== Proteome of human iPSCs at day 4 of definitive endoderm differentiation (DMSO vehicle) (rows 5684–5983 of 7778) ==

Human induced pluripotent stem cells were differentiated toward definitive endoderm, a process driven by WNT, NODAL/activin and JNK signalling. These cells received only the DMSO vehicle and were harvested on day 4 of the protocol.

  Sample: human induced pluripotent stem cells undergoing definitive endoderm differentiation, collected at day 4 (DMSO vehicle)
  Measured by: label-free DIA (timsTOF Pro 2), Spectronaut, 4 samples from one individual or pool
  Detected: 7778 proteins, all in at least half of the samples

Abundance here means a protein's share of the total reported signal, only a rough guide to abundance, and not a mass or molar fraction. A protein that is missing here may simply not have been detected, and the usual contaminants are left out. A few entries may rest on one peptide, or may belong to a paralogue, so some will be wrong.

5684. TOP3B, DNA topoisomerase 3-beta-1 | 20 ppm
5685. KIAA1191, Putative monooxygenase p33MONOX | 20 ppm
5686. RAB17, Ras-related protein Rab-17 | 20 ppm
5687. CBX8, Chromobox protein homolog 8 | 20 ppm
5688. ATP6V0D2, V-type proton ATPase subunit d 2 | 20 ppm
5689. CIZ1, Cip1-interacting zinc finger protein | 20 ppm
5690. AFG1L, AFG1-like ATPase | 20 ppm
5691. CCNY, Cyclin-Y | 20 ppm
5692. BUB1B, Mitotic checkpoint serine/threonine-protein kinase BUB1 beta | 20 ppm
5693. CAMLG, Guided entry of tail-anchored proteins factor CAMLG | 20 ppm
5694. NOS1AP, Carboxyl-terminal PDZ ligand of neuronal nitric oxide synthase protein | 20 ppm
5695. B4GALT7, Beta-1,4-galactosyltransferase 7 | 20 ppm
5696. COMMD8, COMM domain-containing protein 8 | 20 ppm
5697. DHRS13, Dehydrogenase/reductase SDR family member 13 | 20 ppm
5698. PDP1, [Pyruvate dehydrogenase [acetyl-transferring]]-phosphatase 1, mitochondrial | 20 ppm
5699. BLVRB, Flavin reductase (NADPH) | 20 ppm
5700. PHKG2, Phosphorylase b kinase gamma catalytic chain, liver/testis isoform | 20 ppm
5701. ACSF3, Malonate--CoA ligase ACSF3, mitochondrial | 20 ppm
5702. NXT1, NTF2-related export protein 1 | 20 ppm
5703. TBC1D22B, TBC1 domain family member 22B | 20 ppm
5704. ASB3, Ankyrin repeat and SOCS box protein 3 | 20 ppm
5705. PLEKHA6, Pleckstrin homology domain-containing family A member 6 | 20 ppm
5706. MAOA, Amine oxidase [flavin-containing] A | 20 ppm
5707. MICOS13, MICOS complex subunit MIC13 | 20 ppm
5708. CDK8, Cyclin-dependent kinase 8 | 20 ppm
5709. POGLUT2, Protein O-glucosyltransferase 2 | 20 ppm
5710. EMC8, ER membrane protein complex subunit 8 | 20 ppm
5711. TBC1D31, TBC1 domain family member 31 | 20 ppm
5712. PATL1, Protein PAT1 homolog 1 | 20 ppm
5713. SLC33A1, Acetyl-coenzyme A transporter 1 | 20 ppm
5714. MACROD1, ADP-ribose glycohydrolase MACROD1 | 20 ppm
5715. RASSF4, Ras association domain-containing protein 4 | 20 ppm
5716. CLIP2, CAP-Gly domain-containing linker protein 2 | 20 ppm
5717. TBC1D7, TBC1 domain family member 7 | 20 ppm
5718. SH3BP5L, SH3 domain-binding protein 5-like | 20 ppm
5719. GPC2, Glypican-2 | 20 ppm
5720. ZNF740, Zinc finger protein 740 | 20 ppm
5721. MUTYH, Adenine DNA glycosylase | 20 ppm
5722. UNC13B, Protein unc-13 homolog B | 20 ppm
5723. APTX, Aprataxin | 20 ppm
5724. NDRG1, Protein NDRG1 | 20 ppm
5725. TMEM131, Transmembrane protein 131 | 19 ppm
5726. CETN3, Centrin-3 | 19 ppm
5727. ZNF552, Zinc finger protein 552 | 19 ppm
5728. PLEKHG3, Pleckstrin homology domain-containing family G member 3 | 19 ppm
5729. RGS10, Regulator of G-protein signaling 10 | 19 ppm
5730. IRF2BPL, Probable E3 ubiquitin-protein ligase IRF2BPL | 19 ppm
5731. MRPS24, Small ribosomal subunit protein uS3m | 19 ppm
5732. KDM4A, Lysine-specific demethylase 4A | 19 ppm
5733. TOPBP1, DNA topoisomerase 2-binding protein 1 | 19 ppm
5734. MRPL3, Large ribosomal subunit protein uL3m | 19 ppm
5735. C19orf47, Uncharacterized protein C19orf47 | 19 ppm
5736. RPUSD3, Mitochondrial mRNA pseudouridine synthase RPUSD3 | 19 ppm
5737. RAD51C, DNA repair protein RAD51 homolog 3 | 19 ppm
5738. SPR, Sepiapterin reductase | 19 ppm
5739. MAPRE2, Microtubule-associated protein RP/EB family member 2 | 19 ppm
5740. SLC38A2, Sodium-coupled neutral amino acid symporter 2 | 19 ppm
5741. ACAD9, Complex I assembly factor ACAD9, mitochondrial | 19 ppm
5742. RANBP6, Ran-binding protein 6 | 19 ppm
5743. PCIF1, mRNA (2'-O-methyladenosine-N(6)-)-methyltransferase | 19 ppm
5744. KLHL22, Kelch-like protein 22 | 19 ppm
5745. TCEAL8, Transcription elongation factor A protein-like 8 | 19 ppm
5746. MECR, Enoyl-[acyl-carrier-protein] reductase, mitochondrial | 19 ppm
5747. EAPP, E2F-associated phosphoprotein | 19 ppm
5748. FLCN, Folliculin | 19 ppm
5749. SLC35F6, Solute carrier family 35 member F6 | 19 ppm
5750. ABHD4, (Lyso)-N-acylphosphatidylethanolamine lipase | 19 ppm
5751. SBF2, Myotubularin-related protein 13 | 19 ppm
5752. CYFIP2, Cytoplasmic FMR1-interacting protein 2 | 19 ppm
5753. TTLL7, Tubulin polyglutamylase TTLL7 | 19 ppm
5754. ATG16L1, Autophagy-related protein 16-1 | 19 ppm
5755. SCAMP3, Secretory carrier-associated membrane protein 3 | 19 ppm
5756. CEP44, Centrosomal protein of 44 kDa | 19 ppm
5757. RBM19, Probable RNA-binding protein 19 | 19 ppm
5758. RASA3, Ras GTPase-activating protein 3 | 19 ppm
5759. RYBP, RING1 and YY1-binding protein | 19 ppm
5760. EPS15, Epidermal growth factor receptor substrate 15 | 19 ppm
5761. METTL25, Probable methyltransferase-like protein 25 | 19 ppm
5762. LMTK2, Serine/threonine-protein kinase LMTK2 | 19 ppm
5763. PSME3IP1, PSME3-interacting protein | 19 ppm
5764. PLCXD3, PI-PLC X domain-containing protein 3 | 19 ppm
5765. EHBP1L1, EH domain-binding protein 1-like protein 1 | 19 ppm
5766. DKK3, Dickkopf-related protein 3 | 19 ppm, found in 3 of 4
5767. MTR, Methionine synthase | 19 ppm
5768. PRODH, Proline dehydrogenase 1, mitochondrial | 19 ppm
5769. CAMK4, Calcium/calmodulin-dependent protein kinase type IV | 19 ppm
5770. PDLIM3, PDZ and LIM domain protein 3 | 19 ppm
5771. LTBP1, Latent-transforming growth factor beta-binding protein 1 | 19 ppm
5772. DAAM1, Disheveled-associated activator of morphogenesis 1 | 19 ppm
5773. TMEM160, Transmembrane protein 160 | 19 ppm
5774. C1D, Nuclear nucleic acid-binding protein C1D | 19 ppm
5775. FAR2, Fatty acyl-CoA reductase 2 | 19 ppm
5776. WIPF2, WAS/WASL-interacting protein family member 2 | 19 ppm
5777. SPPL2A, Signal peptide peptidase-like 2A | 19 ppm
5778. DHDDS, Dehydrodolichyl diphosphate synthase complex subunit DHDDS | 19 ppm
5779. HMGXB4, HMG domain-containing protein 4 | 19 ppm
5780. MFSD14A, Hippocampus abundant transcript 1 protein | 19 ppm
5781. HEMK2, Methyltransferase HEMK2 | 19 ppm
5782. MYH14, Myosin-14 | 19 ppm
5783. TBCEL, Tubulin-specific chaperone cofactor E-like protein | 19 ppm
5784. RASSF7, Ras association domain-containing protein 7 | 19 ppm
5785. MRPS12, Small ribosomal subunit protein uS12m | 19 ppm
5786. MARS2, Methionine--tRNA ligase, mitochondrial | 19 ppm
5787. MRPL30, Large ribosomal subunit protein uL30m | 19 ppm
5788. PPP2R5A, Serine/threonine-protein phosphatase 2A 56 kDa regulatory subunit alpha isoform | 19 ppm
5789. C2orf49, Ashwin | 19 ppm
5790. RNASEH2A, Ribonuclease H2 subunit A | 19 ppm
5791. RBM47, RNA-binding protein 47 | 19 ppm
5792. DHX33, ATP-dependent RNA helicase DHX33 | 19 ppm
5793. COG6, Conserved oligomeric Golgi complex subunit 6 | 19 ppm
5794. PDZD8, PDZ domain-containing protein 8 | 19 ppm
5795. NAF1, H/ACA ribonucleoprotein complex non-core subunit NAF1 | 19 ppm
5796. FPGT, Fucose-1-phosphate guanylyltransferase | 19 ppm
5797. FKRP, Ribitol 5-phosphate transferase FKRP | 19 ppm
5798. G2E3, G2/M phase-specific E3 ubiquitin-protein ligase | 19 ppm
5799. GPBP1, Vasculin | 19 ppm
5800. TCEAL5/TCEAL3, Transcription elongation factor A protein-like 5 | 19 ppm
5801. RNF181, E3 ubiquitin-protein ligase RNF181 | 19 ppm
5802. NSRP1, Nuclear speckle splicing regulatory protein 1 | 19 ppm, found in 3 of 4
5803. URB1, Nucleolar pre-ribosomal-associated protein 1 | 19 ppm
5804. ARAF, Serine/threonine-protein kinase A-Raf | 19 ppm
5805. SIPA1L1, Signal-induced proliferation-associated 1-like protein 1 | 19 ppm
5806. IRAK4, Interleukin-1 receptor-associated kinase 4 | 19 ppm
5807. METTL15, 12S rRNA N(4)-cytidine methyltransferase METTL15 | 19 ppm
5808. PTPRU, Receptor-type tyrosine-protein phosphatase U | 19 ppm
5809. TBC1D22A, TBC1 domain family member 22A | 19 ppm
5810. FAM168A, Protein FAM168A | 19 ppm
5811. HMBS, Porphobilinogen deaminase | 19 ppm
5812. COMMD2, COMM domain-containing protein 2 | 19 ppm
5813. MTHFSD, Methenyltetrahydrofolate synthase domain-containing protein | 19 ppm
5814. ORMDL3, ORM1-like protein 3 | 19 ppm
5815. SF3B5, Splicing factor 3B subunit 5 | 19 ppm
5816. CUEDC2, CUE domain-containing protein 2 | 19 ppm
5817. RAB11FIP1, Rab11 family-interacting protein 1 | 19 ppm
5818. C8orf48, Uncharacterized protein C8orf48 | 19 ppm, found in 2 of 4
5819. CCNYL1, Cyclin-Y-like protein 1 | 19 ppm
5820. SUV39H2, Histone-lysine N-methyltransferase SUV39H2 | 19 ppm
5821. R3HDM1, R3H domain-containing protein 1 | 19 ppm
5822. ARHGEF9, Rho guanine nucleotide exchange factor 9 | 19 ppm
5823. DYNC2I2, Cytoplasmic dynein 2 intermediate chain 2 | 19 ppm
5824. VRK3, Serine/threonine-protein kinase VRK3 | 19 ppm
5825. GTF2IRD1, General transcription factor II-I repeat domain-containing protein 1 | 19 ppm
5826. NAA16, N-alpha-acetyltransferase 16, NatA auxiliary subunit | 19 ppm
5827. KIF20B, Kinesin-like protein KIF20B | 19 ppm
5828. KLHL25, Kelch-like protein 25 | 19 ppm
5829. RAVER2, Ribonucleoprotein PTB-binding 2 | 19 ppm
5830. SLC39A7, Zinc transporter SLC39A7 | 19 ppm
5831. NHSL1, NHS-like protein 1 | 19 ppm
5832. RNF167, E3 ubiquitin-protein ligase RNF167 | 19 ppm
5833. SNX11, Sorting nexin-11 | 19 ppm
5834. SPEN, Msx2-interacting protein | 19 ppm
5835. REL, Proto-oncogene c-Rel | 19 ppm
5836. NTAQ1, Protein N-terminal glutamine amidohydrolase | 19 ppm
5837. TRUB2, Pseudouridylate synthase TRUB2, mitochondrial | 19 ppm
5838. MED4, Mediator of RNA polymerase II transcription subunit 4 | 19 ppm
5839. MAP4K5, Mitogen-activated protein kinase kinase kinase kinase 5 | 19 ppm
5840. WDR37, WD repeat-containing protein 37 | 19 ppm
5841. RMDN3, Regulator of microtubule dynamics protein 3 | 19 ppm
5842. GPATCH8, G patch domain-containing protein 8 | 19 ppm
5843. CRELD1, Protein disulfide isomerase CRELD1 | 19 ppm
5844. NLRP6, NACHT, LRR and PYD domains-containing protein 6 | 19 ppm, found in 3 of 4
5845. SEPTIN5, Septin-5 | 19 ppm
5846. SESN3, Sestrin-3 | 19 ppm
5847. CLN5, Bis(monoacylglycero)phosphate synthase CLN5 | 19 ppm
5848. SLC7A2, Cationic amino acid transporter 2 | 19 ppm, found in 3 of 4
5849. ATPAF1, ATP synthase mitochondrial F1 complex assembly factor 1 | 19 ppm
5850. MKRN2, E3 ubiquitin-protein ligase makorin-2 | 19 ppm
5851. AIRIM, AFG2-interacting ribosome maturation factor | 19 ppm
5852. RAB24, Ras-related protein Rab-24 | 19 ppm
5853. IGFBP2, Insulin-like growth factor-binding protein 2 | 18 ppm
5854. RSF1, Remodeling and spacing factor 1 | 18 ppm
5855. SLC35F2, Solute carrier family 35 member F2 | 18 ppm
5856. CDPF1, Cysteine-rich DPF motif domain-containing protein 1 | 18 ppm
5857. DPY19L3, Protein C-mannosyl-transferase DPY19L3 | 18 ppm
5858. STIM2, Stromal interaction molecule 2 | 18 ppm
5859. TACC2, Transforming acidic coiled-coil-containing protein 2 | 18 ppm
5860. RBM4B, RNA-binding protein 4B | 18 ppm
5861. CDC45, Cell division control protein 45 homolog | 18 ppm
5862. CLCN3, H(+)/Cl(-) exchange transporter 3 | 18 ppm
5863. MNAT1, CDK-activating kinase assembly factor MAT1 | 18 ppm
5864. PPOX, Protoporphyrinogen oxidase | 18 ppm
5865. TTC19, Tetratricopeptide repeat protein 19, mitochondrial | 18 ppm
5866. SPECC1, Cytospin-B | 18 ppm
5867. VPS26B, Vacuolar protein sorting-associated protein 26B | 18 ppm
5868. ZSWIM8, Zinc finger SWIM domain-containing protein 8 | 18 ppm
5869. MOCS2, Molybdopterin synthase catalytic subunit | 18 ppm
5870. TKTL1, Transketolase-like protein 1 | 18 ppm
5871. MTCL2, Microtubule cross-linking factor 2 | 18 ppm
5872. KDM4B, Lysine-specific demethylase 4B | 18 ppm
5873. SCFD2, Sec1 family domain-containing protein 2 | 18 ppm
5874. PEX6, Peroxisomal ATPase PEX6 | 18 ppm
5875. BRD1, Bromodomain-containing protein 1 | 18 ppm
5876. WIPI1, WD repeat domain phosphoinositide-interacting protein 1 | 18 ppm
5877. TMEM87A, Transmembrane protein 87A | 18 ppm
5878. PWWP2A, PWWP domain-containing protein 2A | 18 ppm
5879. CDS2, Phosphatidate cytidylyltransferase 2 | 18 ppm
5880. SLC26A2, Sulfate transporter | 18 ppm
5881. SEMA5B, Semaphorin-5B | 18 ppm
5882. TMEM177, Transmembrane protein 177 | 18 ppm
5883. USP37, Ubiquitin carboxyl-terminal hydrolase 37 | 18 ppm
5884. RECQL5, ATP-dependent DNA helicase Q5 | 18 ppm
5885. GNPTG, N-acetylglucosamine-1-phosphotransferase subunit gamma | 18 ppm, found in 3 of 4
5886. KMT2C, Histone-lysine N-methyltransferase 2C | 18 ppm
5887. SURF6, Surfeit locus protein 6 | 18 ppm
5888. TTF1, Transcription termination factor 1 | 18 ppm
5889. BPNT2, Golgi-resident adenosine 3',5'-bisphosphate 3'-phosphatase | 18 ppm
5890. TRIM25, E3 ubiquitin/ISG15 ligase TRIM25 | 18 ppm
5891. CUTC, Copper homeostasis protein cutC homolog | 18 ppm
5892. CHAC2, Glutathione-specific gamma-glutamylcyclotransferase 2 | 18 ppm
5893. ZSCAN21, Zinc finger and SCAN domain-containing protein 21 | 18 ppm, found in 3 of 4
5894. NHEJ1, Non-homologous end-joining factor 1 | 18 ppm
5895. UBR2, E3 ubiquitin-protein ligase UBR2 | 18 ppm
5896. EPN2, Epsin-2 | 18 ppm
5897. ERLEC1, Endoplasmic reticulum lectin 1 | 18 ppm
5898. WNK2, Serine/threonine-protein kinase WNK2 | 18 ppm
5899. ACSL1, Long-chain-fatty-acid--CoA ligase 1 | 18 ppm
5900. GTPBP6, Putative GTP-binding protein 6 | 18 ppm
5901. KCTD12, BTB/POZ domain-containing protein KCTD12 | 18 ppm
5902. FSAF1, 40S small subunit processome assembly factor 1 | 18 ppm, found in 3 of 4
5903. RIOK1, Serine/threonine-protein kinase RIO1 | 18 ppm
5904. UBR1, E3 ubiquitin-protein ligase UBR1 | 18 ppm
5905. TMT1B, Thiol S-methyltransferase TMT1B | 18 ppm
5906. B9D1, B9 domain-containing protein 1 | 18 ppm
5907. SLFN11, Schlafen family member 11 | 18 ppm
5908. DDR1, Epithelial discoidin domain-containing receptor 1 | 18 ppm
5909. SSTR2, Somatostatin receptor type 2 | 18 ppm
5910. ADA, Adenosine deaminase | 18 ppm
5911. PSMC3IP, Homologous-pairing protein 2 homolog | 18 ppm
5912. FIZ1, Flt3-interacting zinc finger protein 1 | 18 ppm
5913. ECE1, Endothelin-converting enzyme 1 | 18 ppm
5914. GTPBP8, GTP-binding protein 8 | 18 ppm
5915. PCDH7, Protocadherin-7 | 18 ppm
5916. HVCN1, Voltage-gated hydrogen channel 1 | 18 ppm
5917. LRRC57, Leucine-rich repeat-containing protein 57 | 18 ppm
5918. SLC15A4, Solute carrier family 15 member 4 | 18 ppm
5919. NCOA6, Nuclear receptor coactivator 6 | 18 ppm
5920. SLC43A3, Equilibrative nucleobase transporter 1 | 18 ppm, found in 3 of 4
5921. NAXD, ATP-dependent (S)-NAD(P)H-hydrate dehydratase | 18 ppm
5922. WDR35, WD repeat-containing protein 35 | 18 ppm
5923. ZDHHC3, Palmitoyltransferase ZDHHC3 | 18 ppm
5924. CRIPTO, Protein Cripto | 18 ppm
5925. DTWD2, tRNA-uridine aminocarboxypropyltransferase 2 | 18 ppm
5926. KDM3A, Lysine-specific demethylase 3A | 18 ppm
5927. RIPK4, Receptor-interacting serine/threonine-protein kinase 4 | 18 ppm
5928. ARHGEF10L, Rho guanine nucleotide exchange factor 10-like protein | 18 ppm
5929. TMEM179B, Transmembrane protein 179B | 18 ppm
5930. GTF2H2/GTF2H2C, General transcription factor IIH subunit 2 | 18 ppm
5931. ARMH3, Armadillo-like helical domain-containing protein 3 | 18 ppm
5932. ABHD17B, Alpha/beta hydrolase domain-containing protein 17B | 18 ppm
5933. ELOVL1, Very long chain fatty acid elongase 1 | 18 ppm
5934. GDAP1, Ganglioside-induced differentiation-associated protein 1 | 18 ppm
5935. DTNB, Dystrobrevin beta | 18 ppm
5936. INO80, Chromatin-remodeling ATPase INO80 | 18 ppm
5937. MED19, Mediator of RNA polymerase II transcription subunit 19 | 18 ppm
5938. RMND5A, E3 ubiquitin-protein transferase RMND5A | 18 ppm
5939. CA11, Carbonic anhydrase-related protein 11 | 18 ppm
5940. CUL7, Cullin-7 | 18 ppm
5941. ZFY, Zinc finger Y-chromosomal protein | 18 ppm
5942. MRPL50, Large ribosomal subunit protein mL50 | 18 ppm
5943. PGAP4, GPI-N-acetylgalactosamine transferase PGAP4 | 18 ppm
5944. TIAM1, Rho guanine nucleotide exchange factor TIAM1 | 18 ppm
5945. STK11IP, Serine/threonine-protein kinase 11-interacting protein | 18 ppm
5946. PRSS8, Prostasin | 18 ppm
5947. ZDHHC12, Palmitoyltransferase ZDHHC12 | 18 ppm
5948. PITPNM1, Membrane-associated phosphatidylinositol transfer protein 1 | 18 ppm
5949. RAB27A, Ras-related protein Rab-27A | 18 ppm
5950. SLC7A6OS, Probable RNA polymerase II nuclear localization protein SLC7A6OS | 18 ppm
5951. INTS3, Integrator complex subunit 3 | 18 ppm
5952. NISCH, Nischarin | 18 ppm
5953. ZBTB39, Zinc finger and BTB domain-containing protein 39 | 18 ppm
5954. PLA2G15, Lysosomal phospholipase A and acyltransferase | 18 ppm
5955. MMADHC, Cobalamin trafficking protein CblD | 18 ppm, found in 3 of 4
5956. CENPE, Centromere-associated protein E | 18 ppm
5957. AMDHD2, N-acetylglucosamine-6-phosphate deacetylase | 18 ppm
5958. NBEA, Neurobeachin | 18 ppm
5959. LPGAT1, Acyl-CoA:lysophosphatidylglycerol acyltransferase 1 | 18 ppm
5960. VPS13A, Intermembrane lipid transfer protein VPS13A | 18 ppm
5961. CHCHD1, Small ribosomal subunit protein mS37 | 18 ppm
5962. LRRC8A, Volume-regulated anion channel subunit LRRC8A | 18 ppm
5963. GEMIN6, Gem-associated protein 6 | 18 ppm
5964. ELF1, ETS-related transcription factor Elf-1 | 18 ppm
5965. PCDH10, Protocadherin-10 | 18 ppm
5966. TCN2, Transcobalamin-2 | 18 ppm
5967. MND1, Meiotic nuclear division protein 1 homolog | 18 ppm
5968. POM121C, Nuclear envelope pore membrane protein POM 121C | 18 ppm
5969. UNC119, Protein unc-119 homolog A | 18 ppm
5970. ZNF444, Zinc finger protein 444 | 18 ppm
5971. POLR1F, DNA-directed RNA polymerase I subunit RPA43 | 18 ppm
5972. RALGAPA2, Ral GTPase-activating protein subunit alpha-2 | 18 ppm
5973. RNF115, E3 ubiquitin-protein ligase RNF115 | 18 ppm
5974. NMNAT1, Nicotinamide/nicotinic acid mononucleotide adenylyltransferase 1 | 18 ppm
5975. SLC27A6, Long-chain fatty acid transport protein 6 | 18 ppm
5976. RING1, E3 ubiquitin-protein ligase RING1 | 18 ppm
5977. ETNK1, Ethanolamine kinase 1 | 18 ppm
5978. TRIM13, E3 ubiquitin-protein ligase TRIM13 | 18 ppm
5979. KCTD14, BTB/POZ domain-containing protein KCTD14 | 18 ppm
5980. PI4KA, Phosphatidylinositol 4-kinase alpha | 18 ppm
5981. PPM1L, Protein phosphatase 1L | 18 ppm
5982. R3HDM4, R3H domain-containing protein 4 | 18 ppm, found in 3 of 4
5983. NRCAM, Neuronal cell adhesion molecule | 18 ppm